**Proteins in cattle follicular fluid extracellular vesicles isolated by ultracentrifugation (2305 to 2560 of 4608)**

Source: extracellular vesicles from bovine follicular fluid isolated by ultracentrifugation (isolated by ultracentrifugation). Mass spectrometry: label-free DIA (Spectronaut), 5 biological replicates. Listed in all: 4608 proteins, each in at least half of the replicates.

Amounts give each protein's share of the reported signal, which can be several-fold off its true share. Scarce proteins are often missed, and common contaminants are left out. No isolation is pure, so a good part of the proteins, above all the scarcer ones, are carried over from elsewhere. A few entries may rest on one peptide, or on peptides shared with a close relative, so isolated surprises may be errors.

2305. STXBP3 Syntaxin binding protein 3 [22 ppm]
2306. COG2 Conserved oligomeric Golgi complex subunit 2 [22 ppm]
2307. SLC12A6 Solute carrier family 12 member 6 [22 ppm]
2308. SCD stearoyl-CoA 9-desaturase [22 ppm]
2309. RPRD1B Regulation of nuclear pre-mRNA domain-containing protein [22 ppm]
2310. MACROH2A2 Core histone macro-H2A [22 ppm]
2311. HMGN3 High mobility group nucleosomal binding domain 3 [22 ppm]
2312. MACF1 Microtubule actin crosslinking factor 1 [22 ppm]
2313. TXNRD1 thioredoxin-disulfide reductase [22 ppm]
2314. RTCA RNA 3'-terminal-phosphate cyclase (ATP) [22 ppm]
2315. SEC16A Protein transport protein sec16 [22 ppm]
2316. SFRP4 Secreted frizzled related protein 4 [22 ppm]
2317. LAMA2 Laminin subunit alpha 2 [22 ppm]
2318. VAMP4 Vesicle associated membrane protein 4 [22 ppm]
2319. HGH1 Protein HGH1 homolog [22 ppm]
2320. ICOSLG Inducible T cell costimulator ligand [22 ppm]
2321. TRAPPC2L Trafficking protein particle complex subunit 2-like protein [22 ppm]
2322. WDR5 WD repeat domain 5 [22 ppm]
2323. SPATA5L1 Spermatogenesis associated 5 like 1 [22 ppm]
2324. AIP peptidylprolyl isomerase [22 ppm]
2325. TMEM109 Transmembrane protein 109 [22 ppm]
2326. BTF3L4 Transcription factor BTF3 [22 ppm]
2327. LRPAP1 LDL receptor related protein associated protein 1 [22 ppm]
2328. TSPAN5 Tetraspanin [22 ppm]
2329. HDGFL3 HDGF like 3 [22 ppm]
2330. PDRG1 p53 and DNA damage-regulated protein 1 [22 ppm]
2331. LASP1 LIM and SH3 domain protein 1 [22 ppm]
2332. USP14 Ubiquitin carboxyl-terminal hydrolase [22 ppm]
2333. USP15 Ubiquitin carboxyl-terminal hydrolase [22 ppm]
2334. SLC16A3 Solute carrier family 16 member 3 [22 ppm]
2335. SCAMP2 Secretory carrier-associated membrane protein [22 ppm]
2336. GNG2 Guanine nucleotide-binding protein subunit gamma [22 ppm]
2337. MAP1LC3B Microtubule associated protein 1 light chain 3 beta [22 ppm]
2338. IRF2BP1 Interferon regulatory factor 2 binding protein 1 [22 ppm]
2339. HMGB3 High mobility group box 3 [22 ppm]
2340. ADAM9 ADAM metallopeptidase domain 9 [22 ppm]
2341. PLIN2 Perilipin [22 ppm]
2342. PTTG1IP PTTG1 interacting protein [22 ppm, found in 4 of 5]
2343. OCRL phosphoinositide 5-phosphatase [22 ppm]
2344. SUMO2 Small ubiquitin-related modifier [22 ppm]
2345. PAK2 non-specific serine/threonine protein kinase [22 ppm]
2346. SEPTIN4 Septin [22 ppm]
2347. CNNM3 Metal transporter [22 ppm]
2348. TTYH1 Protein tweety homolog [22 ppm]
2349. COMMD4 COMM domain containing 4 [22 ppm]
2350. XRN2 5'-3' exoribonuclease [22 ppm]
2351. LZTFL1 Leucine zipper transcription factor-like protein 1 [22 ppm]
2352. SELENOH Selenoprotein H [21 ppm]
2353. CTSA Carboxypeptidase [21 ppm]
2354. COPS6 COP9 signalosome complex subunit 6 [21 ppm]
2355. RDH11 Retinol dehydrogenase 11 [21 ppm]
2356. STT3B dolichyl-diphosphooligosaccharide--protein glycotransferase [21 ppm]
2357. INSR Tyrosine-protein kinase receptor [21 ppm]
2358. ZFR Zinc finger RNA binding protein [21 ppm]
2359. PLCD1 Phosphoinositide phospholipase C [21 ppm]
2360. LMCD1 LIM and cysteine rich domains 1 [21 ppm]
2361. PLAC9 Placenta associated 9 [21 ppm, found in 4 of 5]
2362. QKI QKI, KH domain containing RNA binding [21 ppm]
2363. MAN1A2 alpha-1,2-Mannosidase [21 ppm, found in 3 of 5]
2364. WASHC1 WASH complex subunit 1 [21 ppm]
2365. ATP5F1B ATP synthase subunit beta [21 ppm]
2366. LOC113888503 3 beta-hydroxysteroid dehydrogenase/Delta 5-->4-isomerase [21 ppm]
2367. WDR18 WD repeat-containing protein 18 [21 ppm]
2368. SCFD2 Sec1 family domain containing 2 [21 ppm]
2369. FAM120C Family with sequence similarity 120C [21 ppm]
2370. FLVCR1 Feline leukemia virus subgroup C cellular receptor 1 [21 ppm]
2371. EPB41L5 Erythrocyte membrane protein band 4.1 like 5 [21 ppm]
2372. TSG101 Tumor susceptibility 101 [21 ppm]
2373. SCYL1 SCY1 like pseudokinase 1 [21 ppm]
2374. MGAT2 Alpha-1,6-mannosyl-glycoprotein 2-beta-N-acetylglucosaminyltransferase [21 ppm]
2375. SMARCA1 SWI/SNF related, matrix associated, actin dependent regulator of chromatin, subfamily a, member 1 [21 ppm]
2376. LOC113884642 CD48 antigen-like [21 ppm]
2377. KYAT1 Kynurenine aminotransferase 1 [21 ppm]
2378. MTPN Myotrophin [21 ppm]
2379. APOC4 Apolipoprotein C-IV [21 ppm]
2380. DSC2 Desmocollin 1 [21 ppm]
2381. PRKAA1 Acetyl-CoA carboxylase kinase [21 ppm]
2382. PPIC Peptidyl-prolyl cis-trans isomerase [21 ppm]
2383. PIK3R4 non-specific serine/threonine protein kinase [21 ppm]
2384. BOLA2B BolA family member 2B [21 ppm]
2385. DLG1 Discs large MAGUK scaffold protein 1 [21 ppm]
2386. PPP4C Serine/threonine-protein phosphatase [21 ppm]
2387. RNF7 Ring finger protein 7 [21 ppm, found in 4 of 5]
2388. EGLN1 Egl-9 family hypoxia inducible factor 1 [21 ppm]
2389. SLC44A1 Choline transporter-like protein [21 ppm]
2390. FAM234A Family with sequence similarity 234 member A [21 ppm]
2391. PLPBP Pyridoxal phosphate homeostasis protein [21 ppm]
2392. ARPC5L Actin-related protein 2/3 complex subunit 5 [21 ppm]
2393. CDC42BPB non-specific serine/threonine protein kinase [21 ppm]
2394. CBX5 Chromobox 5 [21 ppm]
2395. HGS Hepatocyte growth factor-regulated tyrosine kinase substrate [21 ppm]
2396. ARHGAP6 Rho GTPase activating protein 6 [21 ppm]
2397. TRAPPC1 Trafficking protein particle complex subunit [21 ppm]
2398. SPRY3 Sprouty RTK signaling antagonist 3 [21 ppm]
2399. NELFA Negative elongation factor complex member A [21 ppm]
2400. TLE2 TLE family member 2, transcriptional corepressor [21 ppm, found in 4 of 5]
2401. A0A4W2IFM5 MAP7 domain containing 3 [21 ppm]
2402. C17orf75 Chromosome 19 C17orf75 homolog [21 ppm]
2403. TRAPPC11 Trafficking protein particle complex subunit 11 [21 ppm]
2404. OSBP Oxysterol-binding protein [21 ppm]
2405. PLCG1 1-phosphatidylinositol 4,5-bisphosphate phosphodiesterase gamma [21 ppm]
2406. PAF1 RNA polymerase II-associated factor 1 homolog [21 ppm]
2407. B4GAT1 Beta-1,4-glucuronyltransferase 1 [21 ppm]
2408. HNRNPLL Heterogeneous nuclear ribonucleoprotein L like [21 ppm]
2409. GREB1 Growth regulating estrogen receptor binding 1 [21 ppm]
2410. ACTR1B Actin related protein 1B [21 ppm]
2411. ATP5F1A ATP synthase subunit alpha [21 ppm]
2412. MICALL1 MICAL like 1 [21 ppm]
2413. TRAPPC12 Trafficking protein particle complex 12 [21 ppm]
2414. ANAPC1 Anaphase promoting complex subunit 1 [21 ppm]
2415. NEDD1 NEDD1 gamma-tubulin ring complex targeting factor [21 ppm]
2416. UNC119B Unc-119 lipid binding chaperone B [21 ppm]
2417. PPID Peptidylprolyl isomerase D [21 ppm]
2418. KLC1 Kinesin light chain [21 ppm]
2419. CPS1 Carbamoyl-phosphate synthase 1 [21 ppm]
2420. SPIN1 Spindlin 1 [21 ppm]
2421. TSSC4 U5 small nuclear ribonucleoprotein TSSC4 [21 ppm]
2422. SMU1 WD40 repeat-containing protein SMU1 [21 ppm]
2423. BROX BRO1 domain-containing protein BROX [21 ppm]
2424. TSPAN9 Tetraspanin [21 ppm]
2425. ATL3 Atlastin GTPase 3 [21 ppm]
2426. GJA3 Gap junction protein [21 ppm]
2427. SNX6 Sorting nexin [21 ppm]
2428. CCZ1 CCZ1 homolog, vacuolar protein trafficking and biogenesis associated [21 ppm]
2429. UBXN7 UBX domain-containing protein 7 [21 ppm]
2430. ENPP4 Ectonucleotide pyrophosphatase/phosphodiesterase 4 [21 ppm]
2431. LOC113896860 Histone PARylation factor 1 [21 ppm]
2432. DR1 Protein Dr1 [21 ppm, found in 4 of 5]
2433. COPS7A COP9 signalosome subunit 7A [21 ppm]
2434. SYNPR Synaptoporin [21 ppm]
2435. NME7 Nucleoside diphosphate kinase 7 [21 ppm]
2436. CDC73 Cell division cycle 73 [21 ppm]
2437. DNAJC7 DnaJ heat shock protein family (Hsp40) member C7 [21 ppm]
2438. MYL6B Myosin light chain 6B [21 ppm]
2439. LCMT1 Leucine carboxyl methyltransferase 1 [21 ppm]
2440. ACSL4 Acyl-CoA synthetase long chain family member 4 [20 ppm]
2441. BCL9 BCL9 transcription coactivator [20 ppm, found in 4 of 5]
2442. MGAT4B Alpha-1,3-mannosyl-glycoprotein 4-beta-N-acetylglucosaminyltransferase B [20 ppm]
2443. LAMTOR3 Ragulator complex protein LAMTOR3 [20 ppm]
2444. DDX46 RNA helicase [20 ppm]
2445. AP1G2 Adaptor related protein complex 1 subunit gamma 2 [20 ppm]
2446. UBA5 Ubiquitin-like modifier-activating enzyme 5 [20 ppm]
2447. APAF1 Apoptotic peptidase activating factor 1 [20 ppm]
2448. QPCT glutaminyl-peptide cyclotransferase [20 ppm]
2449. PTPN2 Tyrosine-protein phosphatase non-receptor type [20 ppm]
2450. ACBD3 Acyl-CoA binding domain containing 3 [20 ppm]
2451. DGKA Diacylglycerol kinase [20 ppm]
2452. VPS39 VPS39 subunit of HOPS complex [20 ppm]
2453. HEBP1 Heme binding protein 1 [20 ppm]
2454. RAB4A Ras-related protein Rab-4 [20 ppm]
2455. EME2 Cytosolic Fe-S cluster assembly factor NUBP2 [20 ppm]
2456. PRRC2A Proline rich coiled-coil 2A [20 ppm]
2457. IAH1 Isoamyl acetate-hydrolyzing esterase 1 homolog [20 ppm]
2458. ST3GAL6 ST3 beta-galactoside alpha-2,3-sialyltransferase 6 [20 ppm]
2459. POLR1A DNA-directed RNA polymerase subunit [20 ppm]
2460. ACIN1 Apoptotic chromatin condensation inducer 1 [20 ppm]
2461. ATP6AP2 Renin receptor [20 ppm]
2462. RAB28 RAB28, member RAS oncogene family [20 ppm, found in 4 of 5]
2463. S100A4 S100 calcium binding protein A4 [20 ppm]
2464. DIAPH2 Diaphanous related formin 2 [20 ppm]
2465. LRRC69 ubiquitinyl hydrolase 1 [20 ppm]
2466. CTDSP1 protein-serine/threonine phosphatase [20 ppm, found in 4 of 5]
2467. RAMP2 Vacuolar protein-sorting-associated protein 25 [20 ppm]
2468. CUL1 Cullin 1 [20 ppm]
2469. RNF114 RING-type E3 ubiquitin transferase [20 ppm]
2470. CNP 2',3'-cyclic-nucleotide 3'-phosphodiesterase [20 ppm]
2471. MAGI1 Membrane associated guanylate kinase, WW and PDZ domain containing 1 [20 ppm, found in 4 of 5]
2472. ALDH1A2 Aldehyde dehydrogenase 1 family member A2 [20 ppm]
2473. GJA1 Gap junction protein [20 ppm]
2474. HAUS6 HAUS augmin like complex subunit 6 [20 ppm]
2475. TMX2 Thioredoxin-related transmembrane protein 2 [20 ppm, found in 4 of 5]
2476. EIF2B3 Eukaryotic translation initiation factor 2B subunit gamma [20 ppm]
2477. FAT1 FAT atypical cadherin 1 [20 ppm]
2478. H6PD SPRY domain-containing SOCS box protein 1 [20 ppm]
2479. AP1M1 AP-1 complex subunit mu-1 [20 ppm]
2480. FOXK1 Forkhead box K1 [20 ppm, found in 4 of 5]
2481. PGK2 Phosphoglycerate kinase [20 ppm]
2482. GLYR1 Glyoxylate reductase 1 homolog [20 ppm]
2483. CRISP3 Cysteine-rich secretory protein 3-like [20 ppm]
2484. GPC4 Glypican 4 [20 ppm]
2485. SRC Tyrosine-protein kinase [20 ppm]
2486. CPSF7 Cleavage and polyadenylation specific factor 7 [20 ppm]
2487. INF2 Inverted formin, FH2 and WH2 domain containing [20 ppm]
2488. UBA6 Ubiquitin like modifier activating enzyme 6 [20 ppm]
2489. BRK1 BRICK1 subunit of SCAR/WAVE actin nucleating complex [20 ppm]
2490. TAF9 TATA-box binding protein associated factor 9 [20 ppm, found in 4 of 5]
2491. DDAH1 dimethylargininase [20 ppm]
2492. PPP6R3 Protein phosphatase 6 regulatory subunit 3 [20 ppm]
2493. DIP2C Disco interacting protein 2 homolog C [20 ppm, found in 4 of 5]
2494. SF1 Splicing factor 1 [20 ppm]
2495. PTPN11 protein-tyrosine-phosphatase [20 ppm]
2496. SORBS2 Sorbin and SH3 domain containing 2 [20 ppm]
2497. GIGYF2 GRB10 interacting GYF protein 2 [20 ppm]
2498. FMR1 FMRP translational regulator 1 [20 ppm]
2499. TMEM230 Transmembrane protein 230 [20 ppm, found in 3 of 5]
2500. RHOB Ras homolog family member B [20 ppm]
2501. GLB1 Beta-galactosidase [20 ppm]
2502. NOP10 Nucleolar protein 10 [20 ppm]
2503. FLII FLII actin remodeling protein [20 ppm]
2504. B3GNT2 Hexosyltransferase [20 ppm]
2505. KNTC1 Kinetochore associated 1 [20 ppm]
2506. CDK5RAP3 CDK5 regulatory subunit associated protein 3 [20 ppm]
2507. ARPP19 cAMP regulated phosphoprotein 19 [20 ppm]
2508. ARAF non-specific serine/threonine protein kinase [20 ppm]
2509. SPARCL1 SPARC like 1 [20 ppm]
2510. NF1 Neurofibromin 1 [20 ppm]
2511. DBR1 Debranching RNA lariats 1 [20 ppm, found in 4 of 5]
2512. CNBP CCHC-type zinc finger nucleic acid binding protein [20 ppm]
2513. SMG8 Nonsense-mediated mRNA decay factor SMG8 [20 ppm]
2514. WRNIP1 WRN helicase interacting protein 1 [20 ppm]
2515. FBLN2 Fibulin 2 [20 ppm]
2516. CD109 CD109 molecule [20 ppm]
2517. MED14 Mediator of RNA polymerase II transcription subunit 14 [20 ppm]
2518. TIPRL Vesicle transport protein [20 ppm]
2519. GPSM1 G protein signaling modulator 1 [20 ppm]
2520. BUD23 BUD23 rRNA methyltransferase and ribosome maturation factor [20 ppm, found in 4 of 5]
2521. INTS11 Integrator complex subunit 11 [20 ppm]
2522. TFG Trafficking from ER to golgi regulator [20 ppm]
2523. CRYBG3 Crystallin beta-gamma domain containing 3 [20 ppm]
2524. EXOSC8 Exosome component 8 [20 ppm]
2525. ADAMTSL4 ADAMTS like 4 [20 ppm]
2526. RBCK1 RanBP-type and C3HC4-type zinc finger-containing protein 1 [20 ppm]
2527. POLR3A DNA-directed RNA polymerase subunit [20 ppm]
2528. LOC113883857 Sulfotransferase [20 ppm]
2529. PRRC2C Proline rich coiled-coil 2C [20 ppm]
2530. INTS8 Integrator complex subunit 8 [20 ppm]
2531. APEH Acylamino-acid-releasing enzyme [20 ppm]
2532. GOLM1 Golgi membrane protein 1 [20 ppm]
2533. CDH1 Cadherin 1 [20 ppm]
2534. PSIP1 PC4 and SFRS1 interacting protein 1 [20 ppm]
2535. SMARCD3 SWI/SNF related, matrix associated, actin dependent regulator of chromatin, subfamily d, member 3 [20 ppm]
2536. A0A4W2IIE5 CMP/dCMP-type deaminase domain-containing protein [19 ppm]
2537. GNE Glucosamine (UDP-N-acetyl)-2-epimerase/N-acetylmannosamine kinase [19 ppm]
2538. PIGG GPI ethanolamine phosphate transferase 2 [19 ppm]
2539. NCAPG Non-SMC condensin I complex subunit G [19 ppm]
2540. LRP8 LDL receptor related protein 8 [19 ppm]
2541. TAGLN Transgelin [19 ppm]
2542. LMAN2L Lectin, mannose binding 2 like [19 ppm]
2543. DHX16 RNA helicase [19 ppm]
2544. DDX47 RNA helicase [19 ppm]
2545. EIF3J Eukaryotic translation initiation factor 3 subunit J [19 ppm]
2546. ATP1A2 Sodium/potassium-transporting ATPase subunit alpha [19 ppm]
2547. KLC2 Kinesin light chain [19 ppm]
2548. LIN7C Protein lin-7 homolog [19 ppm]
2549. GAA Glucosidase alpha, acid [19 ppm]
2550. ZWILCH Protein zwilch [19 ppm]
2551. HTT Huntingtin [19 ppm]
2552. FHL1 Four and a half LIM domains 1 [19 ppm]
2553. AGO1 Argonaute RISC component 1 [19 ppm]
2554. STX10 Syntaxin 10 [19 ppm, found in 4 of 5]
2555. RECQL ATP-dependent DNA helicase [19 ppm]
2556. RBSN Rabenosyn, RAB effector [19 ppm]
2557. HAUS8 HAUS augmin like complex subunit 8 [19 ppm]
2558. RABAC1 PRA1 family protein [19 ppm]
2559. OLFML2A Olfactomedin like 2A [19 ppm]
2560. CERS2 Ceramide synthase 2 [19 ppm]